tolB – Tol-Pal system protein TolB in Escherichia coli

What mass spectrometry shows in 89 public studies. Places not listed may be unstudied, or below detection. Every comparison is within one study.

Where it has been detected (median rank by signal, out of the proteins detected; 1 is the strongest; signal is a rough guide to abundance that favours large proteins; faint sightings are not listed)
  biofilm — no. 290 of 2100 (2 studies, 240 to 330)
  cultured cells (Escherichia coli with Escherichia virus T7) — no. 350 of 2700 (1 study)
  cultured cells (Escherichia coli with Eggerthella lenta) — no. 280 of 1300 (1 study)
  cultured cells — no. 320 of 1600 (72 studies, middle half 230 to 420)
  cultured cells (Escherichia coli with Piromyces finnis) — no. 420 of 1600 (1 study)
  cultured cells (Escherichia coli with Escherichia phage hildybeyeler) — no. 510 of 2400 (1 study)
  adhered cells — no. 380 of 1000 (1 study)
  SNU-C5 cells (Homo sapiens with Escherichia coli) — no. 5300 of 9100 (1 study)

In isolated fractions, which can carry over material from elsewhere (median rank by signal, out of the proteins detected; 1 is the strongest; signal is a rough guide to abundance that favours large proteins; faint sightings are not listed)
  cultured cells, outer membrane vesicles — no. 16 of 210 (1 study)
  cultured cells, extracellular vesicles — no. 52 of 660 (2 studies, 13 to 92)
  culture medium (Escherichia phage lambda with Escherichia coli) — no. 98 of 1500 (1 study)
  cultured cells, 20S particles — no. 100 of 1100 (1 study)
  colony biofilm, outer membrane and extracellular matrix — no. 81 of 610 (1 study)
  cultured cells, 40S particles — no. 140 of 1000 (1 study)
  cultured cells, cell surface — no. 140 of 700 (1 study)
  cultured cells, 30S ribosomal particles — no. 160 of 1000 (1 study)
  cultured cells, soluble fraction — no. 260 of 2100 (1 study)
  cultured cells, membrane vesicles, gradient fraction 2 — no. 160 of 760 (1 study)
  cultured cells, protein aggregates — no. 290 of 2400 (1 study)
  cultured cells, Tris/Triton X-100-soluble fraction — no. 180 of 820 (1 study)
  cultured cells, 50S ribosomal particles — no. 190 of 860 (1 study)
  cultured cells, insoluble fraction — no. 320 of 2000 (2 studies, 98 to 550)
  cultured cells, membranes — no. 320 of 1600 (2 studies, 140 to 490)
  cultured cells, inclusion bodies — no. 270 of 1100 (1 study)
  cultured cells, membrane vesicles, gradient fraction 10 — no. 280 of 1100 (1 study)
  cultured cells, OOPS interphase — no. 290 of 1100 (1 study)
  cultured cells, membrane vesicles — no. 380 of 1500 (1 study)
  cultured cells, membrane vesicles, gradient fraction 3 — no. 420 of 1600 (1 study)
  cultured cells, membrane vesicles, gradient fraction 8 — no. 500 of 2000 (1 study)
  cultured cells, membrane vesicles, gradient fraction 5 — no. 520 of 2000 (1 study)
  cultured cells, membrane vesicles, gradient fraction 4 — no. 520 of 2000 (1 study)
  cultured cells, membrane vesicles, gradient fraction 11 — no. 520 of 1900 (1 study)
  cultured cells, membrane vesicles, gradient fraction 7 — no. 570 of 2000 (1 study)
  cultured cells, membrane vesicles, gradient fraction 6 — no. 590 of 2000 (1 study)

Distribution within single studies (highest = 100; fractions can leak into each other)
  fractions of cultured cells: membrane vesicles, gradient fraction 2 100, membrane vesicles, gradient fraction 3 72, membrane vesicles, gradient fraction 4 68, membrane vesicles, gradient fraction 10 65, down to membrane vesicles, gradient fraction 6 50
  fractions of cultured cells: Tris/Triton X-100-soluble fraction 100, Tris-soluble fraction 6

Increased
  L31 deletion vs wild type — Escherichia coli K-12 MG1655 cells — 2× (n=3)
  norvaline added vs no addition, editing-deficient IleRS with clpB deletion — Escherichia coli K-12 cells — 1.6× (n=4)
  norvaline added vs no addition, editing-deficient IleRS — Escherichia coli K-12 cells — 1.6× (n=4)
  EPEC-0 infection (2 h) vs uninfected — human SNU-C5 colorectal cancer cells — 3.1× (n=2)
  EPEC-1 infection (2 h) vs uninfected — human SNU-C5 colorectal cancer cells — 14× (n=2)
  EPEC-2 infection (2 h) vs uninfected — human SNU-C5 colorectal cancer cells — 10× (n=2)
  EPEC-1 TirAA infection (2 h) vs uninfected — human SNU-C5 colorectal cancer cells — 16× (n=2)

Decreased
  periplasmic hGH production (DsbA signal peptide) vs empty vector — Escherichia coli W3110 Δrha cells carrying a rhamnose-inducible expression vector, grown in LB — quantified only in empty vector (n=3)
  periplasmic hGH production (Hbp signal peptide) vs empty vector — Escherichia coli W3110 Δrha cells carrying a rhamnose-inducible expression vector, grown in LB — 2.9× (n=3)
  periplasmic hGH production (OmpA signal peptide) vs empty vector — Escherichia coli W3110 Δrha cells carrying a rhamnose-inducible expression vector, grown in LB — quantified only in empty vector (n=3)
  periplasmic hGH production (PhoA signal peptide) vs empty vector — Escherichia coli W3110 Δrha cells carrying a rhamnose-inducible expression vector, grown in LB — 2.5× (n=3)
  fur ryhB double deletion vs wild type, anaerobic growth — uropathogenic Escherichia coli CFT073 cells grown in MOPS glucose minimal medium — 1.6× (n=3)
  early stationary phase vs exponential phase — OOPS interphase (protein-RNA adducts) from UV-cross-linked Escherichia coli K-12 DH5α cells grown in M9LB medium — 1.4× (n=3)
  evolved clones after 18 rounds of adaptive evolution vs starting unevolved strain — engineered fermentation-deficient Escherichia coli CM15 strain expressing the rBOX fatty-alcohol pathway, grown on glucose in M9 medium — 2.5× (n=3)

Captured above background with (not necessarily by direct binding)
  DXPS-ABP 1 adduct pull-down vs biotin control — pull-downs from Escherichia coli MG1655 lysate with immobilized DXPS-ABP 1 adducts — 3.4× (n=3, technical repeats)

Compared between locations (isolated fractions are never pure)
  Tris/Triton X-100-soluble fraction vs Tris-soluble fraction — Escherichia coli K-12 MG1655 cells grown in LB to early stationary phase — 27× higher (n=3)
  outer membrane vesicles vs parent whole bacteria — Escherichia coli cultured cells — 6.5× higher (n=3)